# BT_0601, UDP-N-acetylglucosamine 2-epimerase in Bacteroides thetaiotaomicron [Q8AA64]

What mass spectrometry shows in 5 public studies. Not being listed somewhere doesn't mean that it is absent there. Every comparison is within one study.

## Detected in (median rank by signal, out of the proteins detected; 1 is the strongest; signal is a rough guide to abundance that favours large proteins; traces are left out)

- cultured cells (Bacteroides thetaiotaomicron with Agathobacter rectalis) | #490 of 2000 (1 study)
- cultured cells | #640 of 1900 (4 studies, 490 to 1200)

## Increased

- Bacteroides thetaiotaomicron VPI-5482 cultures in minimal medium; soy protein vs glucose as sole carbon source: 2.9-fold (n=3)
- whole cells of Bacteroides thetaiotaomicron VPI-5482; rokA deletion in ppGpp0 background vs ppGpp0 alone: 1.7-fold (n=6)

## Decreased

- total membrane fraction of Bacteroides thetaiotaomicron VPI-5482 cultured anaerobically in rich medium; bamH deletion vs wild type: 3.5-fold (n=3)